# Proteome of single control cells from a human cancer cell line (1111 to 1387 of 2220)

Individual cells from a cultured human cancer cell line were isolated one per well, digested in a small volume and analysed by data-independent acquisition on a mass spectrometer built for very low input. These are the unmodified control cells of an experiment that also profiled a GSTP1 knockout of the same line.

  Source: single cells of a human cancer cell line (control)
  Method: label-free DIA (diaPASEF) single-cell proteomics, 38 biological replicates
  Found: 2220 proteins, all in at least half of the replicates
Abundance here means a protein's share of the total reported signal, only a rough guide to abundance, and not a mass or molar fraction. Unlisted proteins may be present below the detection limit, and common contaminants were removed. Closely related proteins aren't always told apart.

| Rank | Gene | Name | Abundance (%) | Found in |
| --- | --- | --- | --- | --- |
| 1111 | SNF8 | Vacuolar-sorting protein SNF8 | 0.013 | 34/38 |
| 1112 | PTGES3 | Prostaglandin E synthase 3 | 0.013 | 33/38 |
| 1113 | PRPSAP2 | Phosphoribosyl pyrophosphate synthase-associated protein 2 | 0.013 | 36/38 |
| 1114 | RBM17 | Splicing factor 45 | 0.013 | 35/38 |
| 1115 | RAB6A | Ras-related protein Rab-6A | 0.013 | 38/38 |
| 1116 | CDC5L | Cell division cycle 5-like protein | 0.013 | 33/38 |
| 1117 | PNN | Pinin | 0.013 | 38/38 |
| 1118 | YWHAQ | 14-3-3 protein theta | 0.013 | 38/38 |
| 1119 | TMED10 | Transmembrane emp24 domain-containing protein 10 | 0.013 | 36/38 |
| 1120 | COPS6 | COP9 signalosome complex subunit 6 | 0.013 | 38/38 |
| 1121 | ATP6V1E1 | V-type proton ATPase subunit E 1 | 0.013 | 34/38 |
| 1122 | SEC23A | Protein transport protein Sec23A | 0.013 | 38/38 |
| 1123 | GIGYF2 | GRB10-interacting GYF protein 2 | 0.013 | 36/38 |
| 1124 | LBR | Delta(14)-sterol reductase LBR | 0.013 | 30/38 |
| 1125 | NCAPG | Condensin complex subunit 3 | 0.013 | 37/38 |
| 1126 | CWF19L1 | CWF19-like protein 1 | 0.013 | 31/38 |
| 1127 | VASP | Vasodilator-stimulated phosphoprotein | 0.013 | 35/38 |
| 1128 | EIF2B4 | Translation initiation factor eIF2B subunit delta | 0.013 | 31/38 |
| 1129 | HSD17B12 | Very-long-chain 3-oxoacyl-CoA reductase | 0.013 | 35/38 |
| 1130 | FKBP2 | Peptidyl-prolyl cis-trans isomerase FKBP2 | 0.013 | 38/38 |
| 1131 | POLR1C | DNA-directed RNA polymerases I and III subunit RPAC1 | 0.013 | 36/38 |
| 1132 | PSMG1 | Proteasome assembly chaperone 1 | 0.013 | 38/38 |
| 1133 | DDX18 | ATP-dependent RNA helicase DDX18 | 0.013 | 38/38 |
| 1134 | PELO | Protein pelota homolog | 0.013 | 35/38 |
| 1135 | SAP18 | Histone deacetylase complex subunit SAP18 | 0.013 | 37/38 |
| 1136 | PAFAH1B3 | Platelet-activating factor acetylhydrolase IB subunit alpha1 | 0.013 | 37/38 |
| 1137 | FERMT1 | Fermitin family homolog 1 | 0.013 | 36/38 |
| 1138 | DKC1 | H/ACA ribonucleoprotein complex subunit DKC1 | 0.013 | 38/38 |
| 1139 | RFC2 | Replication factor C subunit 2 | 0.013 | 38/38 |
| 1140 | PURA | Transcriptional activator protein Pur-alpha | 0.013 | 37/38 |
| 1141 | PBDC1 | Protein PBDC1 | 0.013 | 36/38 |
| 1142 | CELF1 | CUGBP Elav-like family member 1 | 0.013 | 34/38 |
| 1143 | CNOT1 | CCR4-NOT transcription complex subunit 1 | 0.013 | 38/38 |
| 1144 | PYGL | Glycogen phosphorylase, liver form | 0.013 | 38/38 |
| 1145 | UBE2O | (E3-independent) E2 ubiquitin-conjugating enzyme | 0.013 | 30/38 |
| 1146 | GPKOW | G-patch domain and KOW motifs-containing protein | 0.013 | 34/38 |
| 1147 | CPA4 | Carboxypeptidase A4 | 0.013 | 29/38 |
| 1148 | DPM1 | Dolichol-phosphate mannosyltransferase subunit 1 | 0.013 | 36/38 |
| 1149 | BLVRA | Biliverdin reductase A | 0.013 | 38/38 |
| 1150 | POLR2B | DNA-directed RNA polymerase II subunit RPB2 | 0.013 | 37/38 |
| 1151 | CAMK2D | Calcium/calmodulin-dependent protein kinase type II subunit delta | 0.012 | 30/38 |
| 1152 | LUC7L3 | Luc7-like protein 3 | 0.012 | 38/38 |
| 1153 | CTNND1 | Catenin delta-1 | 0.012 | 38/38 |
| 1154 | OTUB1 | Ubiquitin thioesterase OTUB1 | 0.012 | 37/38 |
| 1155 | HSD17B4 | Peroxisomal multifunctional enzyme type 2 | 0.012 | 38/38 |
| 1156 | OXSR1 | Serine/threonine-protein kinase OSR1 | 0.012 | 35/38 |
| 1157 | VPS35 | Vacuolar protein sorting-associated protein 35 | 0.012 | 37/38 |
| 1158 | LSG1 | Large subunit GTPase 1 homolog | 0.012 | 35/38 |
| 1159 | NSFL1C | NSFL1 cofactor p47 | 0.012 | 38/38 |
| 1160 | MKI67 | Proliferation marker protein Ki-67 | 0.012 | 34/38 |
| 1161 | PTGES2 | Prostaglandin E synthase 2 | 0.012 | 34/38 |
| 1162 | CIRBP | Cold-inducible RNA-binding protein | 0.012 | 38/38 |
| 1163 | TPD52 | Tumor protein D52 | 0.012 | 38/38 |
| 1164 | AP1G1 | AP-1 complex subunit gamma-1 | 0.012 | 35/38 |
| 1165 | UGP2 | UTP--glucose-1-phosphate uridylyltransferase | 0.012 | 35/38 |
| 1166 | PSME2 | Proteasome activator complex subunit 2 | 0.012 | 36/38 |
| 1167 | ATP5MK | ATP synthase F(0) complex subunit k, mitochondrial | 0.012 | 36/38 |
| 1168 | PIGR | Polymeric immunoglobulin receptor | 0.012 | 31/38 |
| 1169 | PCBD1 | Pterin-4-alpha-carbinolamine dehydratase | 0.012 | 37/38 |
| 1170 | ME2 | NAD-dependent malic enzyme, mitochondrial | 0.012 | 38/38 |
| 1171 | PRKDC | DNA-dependent protein kinase catalytic subunit | 0.012 | 38/38 |
| 1172 | FOXK1 | Forkhead box protein K1 | 0.012 | 29/38 |
| 1173 | PDE12 | 2',5'-phosphodiesterase 12 | 0.012 | 36/38 |
| 1174 | COPG1 | Coatomer subunit gamma-1 | 0.012 | 38/38 |
| 1175 | GOLGA3 | Golgin subfamily A member 3 | 0.012 | 27/38 |
| 1176 | FAM98A | Protein FAM98A | 0.012 | 38/38 |
| 1177 | SMPD4 | Sphingomyelin phosphodiesterase 4 | 0.012 | 24/38 |
| 1178 | COX7A2 | Cytochrome c oxidase subunit 7A2, mitochondrial | 0.012 | 37/38 |
| 1179 | RRP1B | Ribosomal RNA processing protein 1 homolog B | 0.012 | 32/38 |
| 1180 | PAPOLA | Poly(A) polymerase alpha | 0.012 | 36/38 |
| 1181 | PDIA4 | Protein disulfide-isomerase A4 | 0.012 | 38/38 |
| 1182 | MTREX | Exosome RNA helicase MTR4 | 0.012 | 38/38 |
| 1183 | GSK3B | Glycogen synthase kinase-3 beta | 0.012 | 32/38 |
| 1184 | PABPN1/BCL2L2 | Polyadenylate-binding protein 2 | 0.012 | 36/38 |
| 1185 | WDR5 | WD repeat-containing protein 5 | 0.012 | 36/38 |
| 1186 | SPTAN1 | Spectrin alpha chain, non-erythrocytic 1 | 0.012 | 38/38 |
| 1187 | NTMT1 | N-terminal Xaa-Pro-Lys N-methyltransferase 1 | 0.012 | 37/38 |
| 1188 | NAPA | Alpha-soluble NSF attachment protein | 0.012 | 34/38 |
| 1189 | UNC119B | Protein unc-119 homolog B | 0.012 | 32/38 |
| 1190 | NXF1 | Nuclear RNA export factor 1 | 0.012 | 36/38 |
| 1191 | HNRNPUL1 | Heterogeneous nuclear ribonucleoprotein U-like protein 1 | 0.012 | 35/38 |
| 1192 | FTSJ3 | pre-rRNA 2'-O-ribose RNA methyltransferase FTSJ3 | 0.012 | 31/38 |
| 1193 | GTF2F1 | General transcription factor IIF subunit 1 | 0.012 | 38/38 |
| 1194 | CSTF2T | Cleavage stimulation factor subunit 2 tau variant | 0.012 | 36/38 |
| 1195 | PPP2R1B | Serine/threonine-protein phosphatase 2A 65 kDa regulatory subunit A beta isoform | 0.012 | 37/38 |
| 1196 | EXOSC5 | Exosome complex component RRP46 | 0.012 | 36/38 |
| 1197 | SEC11A | Signal peptidase complex catalytic subunit SEC11A | 0.012 | 35/38 |
| 1198 | SLC1A5 | Neutral amino acid transporter B(0) | 0.012 | 38/38 |
| 1199 | MAPK9 | Mitogen-activated protein kinase 9 | 0.012 | 34/38 |
| 1200 | MYOF | Myoferlin | 0.012 | 34/38 |
| 1201 | PSMC6 | 26S proteasome regulatory subunit 10B | 0.012 | 38/38 |
| 1202 | ARPC1A | Actin-related protein 2/3 complex subunit 1A | 0.012 | 32/38 |
| 1203 | FARSA | Phenylalanine--tRNA ligase alpha subunit | 0.012 | 38/38 |
| 1204 | ARF6 | ADP-ribosylation factor 6 | 0.012 | 37/38 |
| 1205 | AIP | AH receptor-interacting protein | 0.012 | 36/38 |
| 1206 | SART1 | U4/U6.U5 tri-snRNP-associated protein 1 | 0.012 | 33/38 |
| 1207 | SHTN1 | Shootin-1 | 0.012 | 32/38 |
| 1208 | SSBP1 | Single-stranded DNA-binding protein, mitochondrial | 0.012 | 38/38 |
| 1209 | DBNL | Drebrin-like protein | 0.012 | 37/38 |
| 1210 | PSME1 | Proteasome activator complex subunit 1 | 0.012 | 38/38 |
| 1211 | LSM2 | U6 snRNA-associated Sm-like protein LSm2 | 0.011 | 36/38 |
| 1212 | METAP2 | Methionine aminopeptidase 2 | 0.011 | 38/38 |
| 1213 | ACO2 | Aconitate hydratase, mitochondrial | 0.011 | 38/38 |
| 1214 | PRPF40A | Pre-mRNA-processing factor 40 homolog A | 0.011 | 38/38 |
| 1215 | CUL4B | Cullin-4B | 0.011 | 35/38 |
| 1216 | NLE1 | Notchless protein homolog 1 | 0.011 | 37/38 |
| 1217 | AARSD1 | Alanyl-tRNA editing protein Aarsd1 | 0.011 | 28/38 |
| 1218 | SSR4 | Translocon-associated protein subunit delta | 0.011 | 36/38 |
| 1219 | CHMP4C | Charged multivesicular body protein 4c | 0.011 | 33/38 |
| 1220 | SPAG7 | Sperm-associated antigen 7 | 0.011 | 31/38 |
| 1221 | SCRIB | Protein scribble homolog | 0.011 | 32/38 |
| 1222 | STARD10 | START domain-containing protein 10 | 0.011 | 33/38 |
| 1223 | DDX39B | Spliceosome RNA helicase DDX39B | 0.011 | 38/38 |
| 1224 | CAMK2B | Calcium/calmodulin-dependent protein kinase type II subunit beta | 0.011 | 36/38 |
| 1225 | CRYZ | Quinone oxidoreductase | 0.011 | 38/38 |
| 1226 | COPS3 | COP9 signalosome complex subunit 3 | 0.011 | 38/38 |
| 1227 | CCAR2 | Cell cycle and apoptosis regulator protein 2 | 0.011 | 37/38 |
| 1228 | GSK3A | Glycogen synthase kinase-3 alpha | 0.011 | 36/38 |
| 1229 | PRPF6 | Pre-mRNA-processing factor 6 | 0.011 | 34/38 |
| 1230 | XRN2 | 5'-3' exoribonuclease 2 | 0.011 | 38/38 |
| 1231 | WARS1 | Tryptophan--tRNA ligase, cytoplasmic | 0.011 | 35/38 |
| 1232 | CLNS1A | Methylosome subunit pICln | 0.011 | 35/38 |
| 1233 | MRPS23 | Small ribosomal subunit protein mS23 | 0.011 | 34/38 |
| 1234 | MYO6 | Unconventional myosin-VI | 0.011 | 37/38 |
| 1235 | CAVIN1 | Caveolae-associated protein 1 | 0.011 | 37/38 |
| 1236 | RRS1 | Ribosome biogenesis regulatory protein homolog | 0.011 | 28/38 |
| 1237 | CTNNA1 | Catenin alpha-1 | 0.011 | 38/38 |
| 1238 | ATP6V1A | V-type proton ATPase catalytic subunit A | 0.011 | 38/38 |
| 1239 | CDK9 | Cyclin-dependent kinase 9 | 0.011 | 35/38 |
| 1240 | DNAJC9 | DnaJ homolog subfamily C member 9 | 0.011 | 36/38 |
| 1241 | SNX12 | Sorting nexin-12 | 0.011 | 33/38 |
| 1242 | IDH3A | Isocitrate dehydrogenase [NAD] subunit alpha, mitochondrial | 0.011 | 36/38 |
| 1243 | TOMM40 | Mitochondrial import receptor subunit TOM40 homolog | 0.011 | 38/38 |
| 1244 | SNW1 | SNW domain-containing protein 1 | 0.011 | 32/38 |
| 1245 | NAA20 | N-alpha-acetyltransferase 20 | 0.011 | 34/38 |
| 1246 | VCL | Vinculin | 0.011 | 34/38 |
| 1247 | RAB1B | Ras-related protein Rab-1B | 0.011 | 35/38 |
| 1248 | TIAL1 | Nucleolysin TIAR | 0.011 | 36/38 |
| 1249 | HAT1 | Histone acetyltransferase type B catalytic subunit | 0.011 | 38/38 |
| 1250 | SEC16A | Protein transport protein Sec16A | 0.011 | 33/38 |
| 1251 | ARHGAP29 | Rho GTPase-activating protein 29 | 0.011 | 38/38 |
| 1252 | AFG3L2 | Mitochondrial inner membrane m-AAA protease component AFG3L2 | 0.011 | 29/38 |
| 1253 | RBM22 | Pre-mRNA-splicing factor RBM22 | 0.011 | 33/38 |
| 1254 | PITPNB | Phosphatidylinositol transfer protein beta isoform | 0.011 | 35/38 |
| 1255 | SMC1A | Structural maintenance of chromosomes protein 1A | 0.011 | 38/38 |
| 1256 | GPS1 | COP9 signalosome complex subunit 1 | 0.011 | 31/38 |
| 1257 | ENY2 | Transcription and mRNA export factor ENY2 | 0.011 | 31/38 |
| 1258 | FAM83H | Protein FAM83H | 0.011 | 38/38 |
| 1259 | MAPK13 | Mitogen-activated protein kinase 13 | 0.011 | 27/38 |
| 1260 | RECQL | ATP-dependent DNA helicase Q1 | 0.011 | 37/38 |
| 1261 | CSNK1E | Casein kinase I isoform epsilon | 0.011 | 38/38 |
| 1262 | SNRNP40 | U5 small nuclear ribonucleoprotein 40 kDa protein | 0.011 | 36/38 |
| 1263 | CUL3 | Cullin-3 | 0.011 | 37/38 |
| 1264 | HAL | Histidine ammonia-lyase | 0.011 | 25/38 |
| 1265 | STXBP1 | Syntaxin-binding protein 1 | 0.011 | 34/38 |
| 1266 | AP3B1 | AP-3 complex subunit beta-1 | 0.011 | 36/38 |
| 1267 | GTF3C5 | General transcription factor 3C polypeptide 5 | 0.011 | 36/38 |
| 1268 | CLINT1 | Clathrin interactor 1 | 0.011 | 37/38 |
| 1269 | LGALS3 | Galectin-3 | 0.011 | 38/38 |
| 1270 | CLIP1 | CAP-Gly domain-containing linker protein 1 | 0.011 | 33/38 |
| 1271 | PALLD | Palladin | 0.011 | 33/38 |
| 1272 | RANBP2 | E3 SUMO-protein ligase RanBP2 | 0.011 | 35/38 |
| 1273 | GSTP1 | Glutathione S-transferase P | 0.011 | 38/38 |
| 1274 | PUS1 | Pseudouridylate synthase 1 homolog | 0.011 | 34/38 |
| 1275 | NUDT4 | Diphosphoinositol polyphosphate phosphohydrolase 2 | 0.011 | 28/38 |
| 1276 | SPCS3 | Signal peptidase complex subunit 3 | 0.011 | 31/38 |
| 1277 | SNRPB2 | U2 small nuclear ribonucleoprotein B'' | 0.011 | 38/38 |
| 1278 | FKBP5 | Peptidyl-prolyl cis-trans isomerase FKBP5 | 0.011 | 38/38 |
| 1279 | HDGFL2 | Hepatoma-derived growth factor-related protein 2 | 0.011 | 38/38 |
| 1280 | SAMHD1 | Deoxynucleoside triphosphate triphosphohydrolase SAMHD1 | 0.011 | 32/38 |
| 1281 | COASY | Bifunctional coenzyme A synthase | 0.011 | 37/38 |
| 1282 | SERPINA12 | Serpin A12 | 0.011 | 32/38 |
| 1283 | AACS | Acetoacetyl-CoA synthetase | 0.011 | 29/38 |
| 1284 | TBC1D15 | TBC1 domain family member 15 | 0.011 | 38/38 |
| 1285 | METTL13 | eEF1A lysine and N-terminal methyltransferase | 0.011 | 31/38 |
| 1286 | IWS1 | Protein IWS1 homolog | 0.011 | 37/38 |
| 1287 | MOB1B/MOB1A | MOB kinase activator 1B | 0.01 | 36/38 |
| 1288 | RNH1 | Ribonuclease inhibitor | 0.01 | 38/38 |
| 1289 | NPEPPS | Puromycin-sensitive aminopeptidase | 0.01 | 38/38 |
| 1290 | ATP6V1G1 | V-type proton ATPase subunit G 1 | 0.01 | 37/38 |
| 1291 | RAB21 | Ras-related protein Rab-21 | 0.01 | 38/38 |
| 1292 | EXOSC7 | Exosome complex component RRP42 | 0.01 | 27/38 |
| 1293 | GAK | Cyclin-G-associated kinase | 0.01 | 38/38 |
| 1294 | MTHFD2 | Bifunctional methylenetetrahydrofolate dehydrogenase/cyclohydrolase, mitochondrial | 0.01 | 23/38 |
| 1295 | PRKCSH | Glucosidase 2 subunit beta | 0.01 | 38/38 |
| 1296 | MBNL1 | Muscleblind-like protein 1 | 0.01 | 27/38 |
| 1297 | CPNE2 | Copine-2 | 0.01 | 33/38 |
| 1298 | SEC61A1 | Protein transport protein Sec61 subunit alpha isoform 1 | 0.01 | 36/38 |
| 1299 | AIMP2 | Aminoacyl tRNA synthase complex-interacting multifunctional protein 2 | 0.01 | 37/38 |
| 1300 | PLCB3 | 1-phosphatidylinositol 4,5-bisphosphate phosphodiesterase beta-3 | 0.01 | 35/38 |
| 1301 | BOLA2 | BolA-like protein 2 | 0.01 | 37/38 |
| 1302 | CHCHD3 | MICOS complex subunit MIC19 | 0.01 | 33/38 |
| 1303 | MAP2K2 | Dual specificity mitogen-activated protein kinase kinase 2 | 0.01 | 38/38 |
| 1304 | RPL26 | Large ribosomal subunit protein uL24 | 0.01 | 29/38 |
| 1305 | GET4 | Golgi to ER traffic protein 4 homolog | 0.01 | 34/38 |
| 1306 | CCNB1 | G2/mitotic-specific cyclin-B1 | 0.01 | 37/38 |
| 1307 | PTBP3 | Polypyrimidine tract-binding protein 3 | 0.01 | 28/38 |
| 1308 | ARHGAP1 | Rho GTPase-activating protein 1 | 0.01 | 36/38 |
| 1309 | RBM28 | RNA-binding protein 28 | 0.01 | 35/38 |
| 1310 | NEDD8 | Ubiquitin-like protein NEDD8 | 0.01 | 37/38 |
| 1311 | NAP1L4 | Nucleosome assembly protein 1-like 4 | 0.01 | 35/38 |
| 1312 | BOP1 | Ribosome biogenesis protein BOP1 | 0.01 | 33/38 |
| 1313 | CA2 | Carbonic anhydrase 2 | 0.01 | 36/38 |
| 1314 | POLD1 | DNA polymerase delta catalytic subunit | 0.01 | 36/38 |
| 1315 | ATP5MF | ATP synthase F(0) complex subunit f, mitochondrial | 0.01 | 36/38 |
| 1316 | PTPA | Serine/threonine-protein phosphatase 2A activator | 0.01 | 38/38 |
| 1317 | YARS2 | Tyrosine--tRNA ligase, mitochondrial | 0.01 | 33/38 |
| 1318 | FDPS | Farnesyl pyrophosphate synthase | 0.01 | 31/38 |
| 1319 | MAT2B | Methionine adenosyltransferase 2 subunit beta | 0.01 | 37/38 |
| 1320 | SAP30BP | SAP30-binding protein | 0.01 | 38/38 |
| 1321 | NCBP2 | Nuclear cap-binding protein subunit 2 | 0.01 | 30/38 |
| 1322 | VAPA | Vesicle-associated membrane protein-associated protein A | 0.01 | 35/38 |
| 1323 | ATP1B3 | Sodium/potassium-transporting ATPase subunit beta-3 | 0.01 | 35/38 |
| 1324 | RABL6 | Rab-like protein 6 | 0.01 | 32/38 |
| 1325 | SEC22B | Vesicle-trafficking protein SEC22b | 0.01 | 33/38 |
| 1326 | AGFG1 | Arf-GAP domain and FG repeat-containing protein 1 | 0.01 | 36/38 |
| 1327 | GSTM1 | Glutathione S-transferase Mu 1 | 0.01 | 25/38 |
| 1328 | PQBP1 | Polyglutamine-binding protein 1 | 0.01 | 28/38 |
| 1329 | NOP16 | Nucleolar protein 16 | 0.01 | 30/38 |
| 1330 | UBR4 | E3 ubiquitin-protein ligase UBR4 | 0.01 | 35/38 |
| 1331 | HUWE1 | E3 ubiquitin-protein ligase HUWE1 | 0.01 | 38/38 |
| 1332 | IPO9 | Importin-9 | 0.01 | 38/38 |
| 1333 | OPA1 | Dynamin-like GTPase OPA1, mitochondrial | 0.01 | 32/38 |
| 1334 | EIF2B3 | Translation initiation factor eIF2B subunit gamma | 0.01 | 36/38 |
| 1335 | COPS4 | COP9 signalosome complex subunit 4 | 0.01 | 38/38 |
| 1336 | MRPS28 | Small ribosomal subunit protein bS1m | 0.01 | 36/38 |
| 1337 | ACSL3 | Fatty acid CoA ligase Acsl3 | 0.0099 | 33/38 |
| 1338 | QARS1 | Glutamine--tRNA ligase | 0.0099 | 38/38 |
| 1339 | SHC1 | SHC-transforming protein 1 | 0.0099 | 32/38 |
| 1340 | NUDT5 | ADP-sugar pyrophosphatase | 0.0099 | 38/38 |
| 1341 | TTC4 | Tetratricopeptide repeat protein 4 | 0.0099 | 27/38 |
| 1342 | EXOC4 | Exocyst complex component 4 | 0.0099 | 32/38 |
| 1343 | PMPCB | Mitochondrial-processing peptidase subunit beta | 0.0099 | 33/38 |
| 1344 | C1QBP | Complement component 1 Q subcomponent-binding protein, mitochondrial | 0.0099 | 37/38 |
| 1345 | DDAH1 | N(G),N(G)-dimethylarginine dimethylaminohydrolase 1 | 0.0099 | 28/38 |
| 1346 | PAXX | Protein PAXX | 0.0099 | 37/38 |
| 1347 | EEF1E1 | Eukaryotic translation elongation factor 1 epsilon-1 | 0.0099 | 37/38 |
| 1348 | COPS2 | COP9 signalosome complex subunit 2 | 0.0098 | 36/38 |
| 1349 | RIN1 | Ras and Rab interactor 1 | 0.0098 | 33/38 |
| 1350 | DCAF7 | DDB1- and CUL4-associated factor 7 | 0.0098 | 28/38 |
| 1351 | THBS1 | Thrombospondin-1 | 0.0098 | 36/38 |
| 1352 | KPNA3 | Importin subunit alpha-4 | 0.0098 | 31/38 |
| 1353 | NDUFS1 | NADH-ubiquinone oxidoreductase 75 kDa subunit, mitochondrial | 0.0098 | 35/38 |
| 1354 | TRMT112 | Multifunctional methyltransferase subunit TRM112-like protein | 0.0097 | 33/38 |
| 1355 | KIF11 | Kinesin-like protein KIF11 | 0.0097 | 30/38 |
| 1356 | PPIG | Peptidyl-prolyl cis-trans isomerase G | 0.0097 | 32/38 |
| 1357 | CHD1 | Chromodomain-helicase-DNA-binding protein 1 | 0.0097 | 28/38 |
| 1358 | NCAM2 | Neural cell adhesion molecule 2 | 0.0097 | 27/38 |
| 1359 | GLOD4 | Glyoxalase domain-containing protein 4 | 0.0097 | 31/38 |
| 1360 | HGS | Hepatocyte growth factor-regulated tyrosine kinase substrate | 0.0096 | 33/38 |
| 1361 | NDUFS3 | NADH dehydrogenase [ubiquinone] iron-sulfur protein 3, mitochondrial | 0.0096 | 36/38 |
| 1362 | EIF2AK2 | Interferon-induced, double-stranded RNA-activated protein kinase | 0.0096 | 38/38 |
| 1363 | UTP25 | U3 small nucleolar RNA-associated protein 25 homolog | 0.0096 | 37/38 |
| 1364 | RPRD1B | Regulation of nuclear pre-mRNA domain-containing protein 1B | 0.0096 | 38/38 |
| 1365 | GALE | UDP-glucose 4-epimerase | 0.0096 | 32/38 |
| 1366 | VCPIP1 | Deubiquitinating protein VCPIP1 | 0.0096 | 36/38 |
| 1367 | SERPINB8 | Serpin B8 | 0.0095 | 33/38 |
| 1368 | DVL2 | Segment polarity protein dishevelled homolog DVL-2 | 0.0095 | 31/38 |
| 1369 | NUP88 | Nuclear pore complex protein Nup88 | 0.0095 | 30/38 |
| 1370 | DUSP3 | Dual specificity protein phosphatase 3 | 0.0095 | 28/38 |
| 1371 | AGO2 | Protein argonaute-2 | 0.0095 | 31/38 |
| 1372 | CNP | 2',3'-cyclic-nucleotide 3'-phosphodiesterase | 0.0095 | 33/38 |
| 1373 | MANF | Mesencephalic astrocyte-derived neurotrophic factor | 0.0095 | 35/38 |
| 1374 | EBNA1BP2 | Probable rRNA-processing protein EBP2 | 0.0095 | 35/38 |
| 1375 | TMSB10 | Thymosin beta-10 | 0.0095 | 35/38 |
| 1376 | GORASP2 | Golgi reassembly-stacking protein 2 | 0.0094 | 38/38 |
| 1377 | CDC123 | Translation initiation factor eIF2 assembly protein | 0.0094 | 34/38 |
| 1378 | LETM1 | Mitochondrial proton/calcium exchanger protein | 0.0094 | 37/38 |
| 1379 | PDXDC1 | Pyridoxal-dependent decarboxylase domain-containing protein 1 | 0.0094 | 32/38 |
| 1380 | POP1 | Ribonucleases P/MRP protein subunit POP1 | 0.0094 | 37/38 |
| 1381 | URB1 | Nucleolar pre-ribosomal-associated protein 1 | 0.0094 | 31/38 |
| 1382 | PIN1 | Peptidyl-prolyl cis-trans isomerase NIMA-interacting 1 | 0.0094 | 38/38 |
| 1383 | SDHA | Succinate dehydrogenase [ubiquinone] flavoprotein subunit, mitochondrial | 0.0094 | 36/38 |
| 1384 | ATP5F1E/ATP5F1EP2 | ATP synthase F(1) complex subunit epsilon, mitochondrial | 0.0094 | 31/38 |
| 1385 | BAIAP2L1 | BAR/IMD domain-containing adapter protein 2-like 1 | 0.0093 | 36/38 |
| 1386 | UBE2T | Ubiquitin-conjugating enzyme E2 T | 0.0093 | 32/38 |
| 1387 | PSMB3 | Proteasome subunit beta type-3 | 0.0093 | 38/38 |